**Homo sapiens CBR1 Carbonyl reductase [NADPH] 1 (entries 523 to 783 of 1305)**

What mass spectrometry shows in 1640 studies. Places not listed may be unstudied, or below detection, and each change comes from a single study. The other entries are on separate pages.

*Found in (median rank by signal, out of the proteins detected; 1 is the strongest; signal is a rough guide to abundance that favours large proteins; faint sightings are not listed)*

- B cells [rank 530 of 2900 (3 studies, 370 to 2000)]
- neuroepithelial stem cells [rank 570 of 3200 (1 study)]
- OCI-AML2 cells [rank 730 of 5200 (2 studies, 720 to 730)]
- 293T cells [rank 740 of 5400 (2 studies, 620 to 850)]
- monocyte-derived mature dendritic cells (Homo sapiens with Human alphaherpesvirus 1) [rank 630 of 3900 (1 study)]
- pericytes (Homo sapiens with Severe acute respiratory syndrome coronavirus 2) [rank 810 of 6500 (1 study)]
- iPSC-derived cardiac cells [rank 840 of 6800 (1 study)]
- KYSE-270 cells [rank 920 of 8300 (1 study)]
- HMC3 cells [rank 910 of 8100 (2 studies, 330 to 1500)]
- SCC13 cells [rank 670 of 4400 (1 study)]
- mature monocyte-derived dendritic cells (Homo sapiens with human herpesvirus 1) [rank 630 of 3800 (1 study)]
- dental pulp [rank 300 of 870 (1 study)]
- SU.86.86 cells [rank 910 of 7900 (1 study)]
- MV4-11 cells [rank 820 of 6300 (6 studies, 560 to 1400)]
- pericytes (Homo sapiens with Human immunodeficiency virus 1 with Severe acute respiratory syndrome coronavirus 2) [rank 830 of 6500 (1 study)]
- 451Lu cells [rank 650 of 4000 (1 study)]
- SEM cells [rank 930 of 8100 (1 study)]
- SeAx cells [rank 610 of 3500 (1 study)]
- NCI-H1975 cells [rank 770 of 5500 (2 studies, 520 to 1000)]
- skin mast cells [rank 560 of 2900 (1 study)]
- A431 cells [rank 820 of 6200 (4 studies, 230 to 1600)]
- C1R cells [rank 500 of 2200 (1 study)]
- HUVEC-CS cells [rank 810 of 5900 (1 study)]
- Calu-3 cells [rank 900 of 7400 (2 studies, 440 to 1400)]
- SNU-423 cells [rank 860 of 6600 (1 study)]
- OKF6/TERT1 cells [rank 680 of 4100 (1 study)]
- pancreatic cancer cells [rank 880 of 7000 (2 studies, 410 to 1400)]
- cytotrophoblast progenitor cells [rank 570 of 2900 (1 study)]
- regulatory T cells [rank 590 of 3100 (1 study)]
- adipocytes [rank 650 of 3700 (2 studies, 520 to 770)]
- CD4+CCR6+ T cells [rank 750 of 5000 (1 study)]
- activated CD4+ T cells [rank 620 of 3400 (1 study)]
- OVCAR-8 cells [rank 820 of 6000 (3 studies, 550 to 870)]
- SK-N-BE(2) cells (Homo sapiens with Human alphaherpesvirus 3) [rank 800 of 5600 (1 study)]
- cultured breast cell line [rank 890 of 6900 (1 study)]
- HEK293T cells (Homo sapiens with Severe acute respiratory syndrome coronavirus 2) [rank 770 of 5200 (1 study)]
- colorectal cancer organoids [rank 730 of 4600 (4 studies, 80 to 1900)]
- medulloblastoma [rank 940 of 7700 (2 studies, 600 to 1300)]
- gastric tumor tissue [rank 410 of 1500 (1 study)]
- luminal progenitor cells [rank 820 of 5800 (1 study)]
- neuroblastoma cells [rank 560 of 2700 (2 studies, 320 to 800)]
- mature monocyte-derived dendritic cells [rank 670 of 3800 (1 study)]
- T24 cells [rank 590 of 3000 (3 studies, 440 to 640)]
- chronic lymphocytic leukemia cells [rank 670 of 3800 (3 studies, 480 to 940)]
- adipose-derived stem cells [rank 600 of 3100 (1 study)]
- Capan-2 cells [rank 530 of 2400 (3 studies, 450 to 810)]
- intermediate monocytes [rank 700 of 4100 (1 study)]
- mature scar [rank 410 of 1400 (1 study)]
- LN-18 cells [rank 520 of 2300 (1 study)]
- gastric tumor tissue immune cells [rank 440 of 1600 (1 study)]
- cerebellar cortex [rank 370 of 1100 (2 studies, 220 to 520)]
- arterial media [rank 280 of 670 (1 study)]
- NCM460 cells [rank 400 of 1300 (1 study)]
- vertebra [rank 830 of 5700 (1 study)]
- monocyte-derived dendritic cells [rank 510 of 2100 (1 study)]
- 3D intestinal model (Homo sapiens with Entamoeba histolytica) [rank 390 of 1200 (1 study)]
- RD cells (Homo sapiens with Enterovirus A71) [rank 560 of 2600 (1 study)]
- reticulocytes [rank 380 of 1200 (1 study)]
- skull bone marrow [rank 740 of 4300 (1 study)]
- pericytes [rank 900 of 6500 (1 study)]
- iPS cells [rank 650 of 3400 (5 studies, 440 to 910)]
- skeletal muscle [rank 520 of 2100 (17 studies, middle half 440 to 610)]
- peripheral blood leukemia cells [rank 840 of 5600 (3 studies, 750 to 990)]
- LS1034 cells [rank 1000 of 7900 (1 study)]
- iPSC-derived macrophages [rank 760 of 4500 (4 studies, 420 to 1100)]
- aortic endothelial cells [rank 890 of 6100 (2 studies, 860 to 920)]
- cancer cell lines [rank 920 of 6600 (1 study)]
- HUVEC [rank 880 of 6000 (7 studies, 680 to 1500)]
- EGI-1 cells [rank 870 of 5800 (1 study)]
- lens capsule [rank 300 of 680 (2 studies, 170 to 430)]
- Burkitt lymphoma tumor [rank 800 of 4900 (1 study)]
- iPSC-derived astrocytes [rank 950 of 6800 (4 studies, 380 to 1600)]
- ES-2 cells [rank 800 of 4800 (1 study)]
- skin-derived mast cells [rank 740 of 4100 (1 study)]
- peripheral blood AML blasts [rank 860 of 5500 (1 study)]
- HFF cells infected with parasites (Toxoplasma gondii with Homo sapiens) [rank 730 of 4000 (1 study)]
- dermal microvascular endothelial cells [rank 940 of 6700 (2 studies, 760 to 1100)]
- NBL-S cells [rank 720 of 3900 (1 study)]
- microglia [rank 980 of 7200 (1 study)]
- coronary artery endothelial cells [rank 720 of 3900 (4 studies, 590 to 750)]
- foreskin fibroblasts [rank 640 of 3000 (3 studies, 360 to 940)]
- kidney organoids [rank 720 of 3800 (2 studies, 660 to 790)]
- CuFi-5 cells [rank 710 of 3700 (1 study)]
- vertebra bone marrow [rank 860 of 5400 (1 study)]
- brain endothelial cells [rank 1100 of 8500 (1 study)]
- exocrine pancreas parenchyma [rank 580 of 2500 (1 study)]
- Huh-7 Lunet cells [rank 610 of 2700 (1 study)]
- HL-60 cells [rank 790 of 4600 (6 studies, 580 to 1900)]
- gingival fibroblasts (Homo sapiens with Human alphaherpesvirus 1) [rank 850 of 5200 (1 study)]
- proximal colon [rank 460 of 1600 (1 study)]
- SK-N-SH cells (Homo sapiens with West Nile virus) [rank 670 of 3200 (1 study)]
- iPSC-derived microglia [rank 820 of 4800 (4 studies, 280 to 1800)]
- SK-MEL-147 cells [rank 1100 of 8000 (1 study)]
- lymphoma cell lines [rank 1100 of 9100 (1 study)]
- dermal lymphatic endothelial cells [rank 810 of 4600 (1 study)]
- muscle-tendon tissue [rank 660 of 3000 (1 study)]
- blood platelets [rank 610 of 2600 (4 studies, 460 to 980)]
- buccal epithelial cells [rank 260 of 440 (1 study)]
- OCI-Ly1 cells [rank 1100 of 7900 (1 study)]
- U2OS cells [rank 890 of 5400 (17 studies, middle half 640 to 1200)]
- WaGa cells (Homo sapiens with Merkel cell polyomavirus) [rank 780 of 4200 (1 study)]
- iPSC-derived neurons [rank 1000 of 6800 (6 studies, 370 to 1400)]
- low-grade serous ovarian carcinoma cell lines [rank 900 of 5500 (1 study)]
- carotid artery [rank 570 of 2200 (1 study)]
- brainstem organoids [rank 670 of 3000 (1 study)]
- SK-N-SH cells [rank 700 of 3300 (1 study)]
- SK-N-SH cells (Homo sapiens with Japanese encephalitis virus) [rank 690 of 3200 (1 study)]
- lymph node perfusate [rank 470 of 1500 (1 study)]
- outer annulus fibrosus [rank 480 of 1500 (1 study)]
- mature monocyte-derived dendritic cells (Homo sapiens with human herpesvirus 2) [rank 770 of 3800 (1 study)]
- endothelial colony forming cells [rank 1100 of 8300 (1 study)]
- left ventricle [rank 880 of 5000 (5 studies, 540 to 1600)]
- cardiac organoids [rank 900 of 5200 (2 studies, 300 to 1500)]
- lung alveoli [rank 510 of 1700 (1 study)]
- H1975 cells [rank 680 of 3000 (1 study)]
- WM-266-4 cells [rank 620 of 2500 (1 study)]
- spinal cord [rank 360 of 820 (1 study)]
- renal proximal tubular epithelial cells (Homo sapiens with BK polyomavirus) [rank 1100 of 7500 (1 study)]
- saliva (microbial community with Homo sapiens) [rank 420 of 1100 (1 study)]
- myocardium [rank 670 of 2800 (1 study)]
- monocytes [rank 680 of 2900 (4 studies, 480 to 830)]
- SiHa cells (Homo sapiens with Human papillomavirus type 16) [rank 800 of 3900 (1 study)]
- 3D bone model [rank 740 of 3300 (1 study)]
- renal proximal tubular epithelial cells [rank 1100 of 7500 (1 study)]
- bone marrow mesenchymal stromal cells [rank 890 of 4800 (2 studies, 460 to 1300)]
- HEK293T cells (Homo sapiens with Human immunodeficiency virus 1) [rank 380 of 890 (1 study)]
- inner limiting membrane [rank 330 of 670 (1 study)]
- bone marrow [rank 800 of 3800 (2 studies, 690 to 900)]
- H1688 cells [rank 600 of 2200 (1 study)]
- naive B cells [rank 740 of 3300 (2 studies, 530 to 950)]
- SK-HEP-1 cells [rank 780 of 3600 (1 study)]
- UM-UC-3 cells [rank 840 of 4100 (2 studies, 490 to 1200)]
- PANC-1 and stellate cell co-culture [rank 610 of 2200 (1 study)]
- HT-1080 cells [rank 920 of 5000 (5 studies, 300 to 1600)]
- KM12SM cells [rank 1100 of 6700 (1 study)]
- 1BR3-hTERT cells [rank 1100 of 7400 (1 study)]
- urine [rank 550 of 1700 (8 studies, middle half 360 to 800)]
- distal colon [rank 520 of 1600 (1 study)]
- sputum [rank 560 of 1800 (3 studies, 370 to 1600)]
- MKL-1 cells (Homo sapiens with Merkel cell polyomavirus) [rank 820 of 3900 (1 study)]
- OVSAHO cells [rank 930 of 5000 (1 study)]
- THP-1 macrophages [rank 920 of 4800 (8 studies, middle half 850 to 1200)]
- HepG2 cells [rank 1000 of 6200 (19 studies, middle half 890 to 1500)]
- cerebellar white matter [rank 400 of 890 (1 study)]
- LPS141 cells [rank 1100 of 6600 (1 study)]
- H441 cells [rank 1200 of 7600 (3 studies, 1100 to 1300)]
- temporal artery [rank 870 of 4200 (1 study)]
- testicular peritubular cells [rank 680 of 2600 (2 studies, 680 to 690)]
- KBM-7 cells [rank 1200 of 7500 (1 study)]
- iPSC-derived endothelial cells [rank 1100 of 6700 (1 study)]
- placental villi (Homo sapiens with Zika virus) [rank 770 of 3200 (1 study)]
- OMM2.3 cells [rank 790 of 3300 (1 study)]
- skeletal muscle fibers [rank 660 of 2300 (6 studies, 270 to 1500)]
- Huh7 xenograft tumor (Homo sapiens with Mus musculus) [rank 920 of 4400 (1 study)]
- diffuse intrinsic pontine glioma cells [rank 710 of 2600 (1 study)]
- bone marrow plasma cells [rank 980 of 4900 (2 studies, 760 to 1200)]
- RD cells [rank 1200 of 7700 (2 studies, 840 to 1600)]
- NCI-H1650 cells [rank 800 of 3300 (1 study)]
- synovial membrane [rank 1200 of 7000 (1 study)]
- ML-2 cells [rank 1100 of 5800 (1 study)]
- PL-21 cells [rank 1100 of 5700 (1 study)]
- LM2 cells [rank 1200 of 7400 (1 study)]
- HAP1 cells [rank 1200 of 7000 (12 studies, middle half 970 to 1400)]
- SNU-C5 cells (Homo sapiens with Escherichia coli) [rank 1300 of 9100 (1 study)]
- bone marrow reticulocytes [rank 590 of 1700 (1 study)]
- D283 Med cells [rank 1400 of 9600 (1 study)]
- saliva [rank 400 of 810 (8 studies, middle half 250 to 500)]
- iPSC-derived astrocytes (Homo sapiens with JC polyomavirus) [rank 1200 of 7600 (1 study)]
- Panc-1 cells [rank 1000 of 5300 (7 studies, 760 to 1600)]
- tumor-associated macrophages [rank 970 of 4700 (2 studies, 220 to 1700)]
- HCC827 cells [rank 960 of 4500 (2 studies, 410 to 1500)]
- medulloblastoma tumor [rank 1300 of 8300 (1 study)]
- C3A cells [rank 840 of 3400 (1 study)]
- interventricular septum [rank 1100 of 5400 (1 study)]
- endothelial cells [rank 950 of 4300 (1 study)]
- blood outgrowth endothelial cells [rank 1300 of 8300 (1 study)]
- pelvis [rank 1100 of 5400 (1 study)]
- HaCaT cells (Homo sapiens with Human alphaherpesvirus 1) [rank 1100 of 5800 (1 study)]
- iPSC-derived myoblasts [rank 1100 of 5700 (1 study)]
- right atrial appendage [rank 930 of 3900 (1 study)]
- dorsal subventricular zone [rank 410 of 770 (1 study)]
- occipital artery [rank 960 of 4200 (1 study)]
- iPSC-derived podocytes [rank 870 of 3400 (1 study)]
- abdominal aorta [rank 370 of 600 (1 study)]
- CD34+ bone marrow cells [rank 960 of 4100 (1 study)]
- NLF cells [rank 900 of 3600 (1 study)]
- midbrain organoids [rank 990 of 4400 (2 studies, 890 to 1100)]
- placental villi [rank 850 of 3200 (1 study)]
- vertebral bone marrow [rank 420 of 760 (1 study)]
- NT2-D1 cells [rank 1000 of 4800 (1 study)]
- U937 cells [rank 1000 of 4600 (4 studies, 660 to 1200)]
- mesangial cells [rank 1200 of 6800 (1 study)]
- stem cell-derived cardiomyocyte aggregates [rank 950 of 4000 (1 study)]
- C-28/I2 cells [rank 940 of 3800 (1 study)]
- NP/inner annulus fibrosus [rank 480 of 990 (1 study)]
- SNU-C5 cells [rank 1400 of 8000 (1 study)]
- lateral ganglionic eminence [rank 420 of 770 (1 study)]
- heart [rank 900 of 3500 (4 studies, 730 to 1400)]
- iPSC-derived cardiomyocytes [rank 1200 of 6100 (6 studies, 540 to 2700)]
- aortic smooth muscle cells [rank 1100 of 5300 (1 study)]
- HFFF2 cells [rank 1300 of 6700 (1 study)]
- DLD-1 cells [rank 1000 of 4200 (8 studies, middle half 790 to 1100)]
- HSMM-C3 cells [rank 1000 of 4100 (1 study)]
- THP-1 cells [rank 1000 of 4400 (18 studies, middle half 720 to 1300)]
- 3D intestinal model [rank 510 of 1100 (1 study)]
- QH cells [rank 930 of 3500 (1 study)]
- Caki-1 cells [rank 730 of 2200 (3 studies, 630 to 2100)]
- myoblasts [rank 810 of 2700 (2 studies, 440 to 1200)]
- right ventricle myocardium [rank 800 of 2600 (1 study)]
- medial ganglionic eminence [rank 430 of 760 (1 study)]
- internal thoracic artery endothelial cells [rank 860 of 3000 (1 study)]
- neutrophils [rank 850 of 2900 (5 studies, 800 to 1700)]
- Patu-T cells [rank 830 of 2800 (1 study)]
- BT-474 cells [rank 1200 of 5600 (3 studies, 1000 to 2700)]
- umbilical vein endothelial cells [rank 1000 of 4100 (6 studies, 340 to 1300)]
- JeKo-1 cells [rank 1200 of 5500 (1 study)]
- pelvis bone marrow [rank 1200 of 5500 (1 study)]
- lentoid bodies [rank 1500 of 8700 (1 study)]
- NCI-H929 cells [rank 1500 of 8500 (1 study)]
- skull [rank 1000 of 4200 (2 studies, 990 to 1100)]
- embryonic stem cells [rank 1400 of 7100 (6 studies, 970 to 2700)]
- MCF7-TR cells [rank 570 of 1300 (1 study)]
- differentiated SH-SY5Y cells [rank 580 of 1300 (1 study)]
- SW1710 cells [rank 810 of 2500 (1 study)]
- bone marrow leukemic blasts [rank 750 of 2200 (1 study)]
- Merkel cell carcinoma xenograft tumor (Homo sapiens with Mus musculus) [rank 1700 of 11000 (1 study)]
- ReN-derived astrocytes [rank 780 of 2300 (1 study)]
- mural thrombus [rank 680 of 1700 (1 study)]
- peripheral blood leukocytes [rank 1000 of 4100 (1 study)]
- hematopoietic stem cells [rank 960 of 3500 (1 study)]
- menstrual blood-derived mesenchymal stem cells [rank 580 of 1300 (1 study)]
- pancreatic ductal adenocarcinoma cells [rank 620 of 1400 (1 study)]
- podocytes [rank 840 of 2700 (2 studies, 580 to 1100)]
- monocytes (Homo sapiens with Zika virus) [rank 870 of 2800 (1 study)]
- prostate cancer cells [rank 1500 of 8400 (2 studies, 560 to 2400)]
- NALM-6 cells [rank 1500 of 8100 (1 study)]
- NCI-H23 cells [rank 1200 of 5400 (2 studies, 450 to 2000)]
- heart left ventricle [rank 910 of 3100 (5 studies, 540 to 1300)]
- HEK293T cells (Homo sapiens with Human immunodeficiency virus 2) [rank 470 of 810 (1 study)]
- JJN-3 cells [rank 1500 of 8400 (1 study)]
- nucleus pulposus [rank 480 of 830 (1 study)]
- urothelial cells [rank 1400 of 7500 (1 study)]
- induced neurons [rank 1300 of 5900 (5 studies, 1200 to 2200)]
- MDA-MB-435 cells [rank 750 of 2000 (1 study)]
- AML cells [rank 1300 of 6000 (3 studies, 380 to 1900)]
- pancreatic duct-like organoids [rank 1200 of 5200 (2 studies, 1200 to 1300)]
- inner annulus fibrosus [rank 530 of 970 (1 study)]
- NT2 cells [rank 1300 of 6100 (2 studies, 1200 to 1500)]
- iPSC-derived midbrain progenitor cells [rank 1400 of 6700 (1 study)]
- Huh7 cells [rank 1500 of 7400 (9 studies, middle half 1300 to 1700)]
- iPSC-derived cortical neurons [rank 1300 of 5500 (2 studies, 1100 to 1400)]
- CD8+ CAR-T cells [rank 1400 of 6400 (1 study)]
- uterosacral ligament [rank 510 of 870 (1 study)]
- ERα-CALUX cells [rank 1200 of 4700 (1 study)]
- SF188 cells [rank 910 of 2800 (1 study)]
- striatum [rank 510 of 840 (1 study)]
- H1792 cells [rank 940 of 2900 (1 study)]
- urothelial cells (Homo sapiens with BK polyomavirus) [rank 1500 of 7500 (1 study)]
- 2102Ep cells [rank 990 of 3200 (1 study)]
- left atrial appendage [rank 820 of 2200 (1 study)]
- subplate [rank 510 of 830 (1 study)]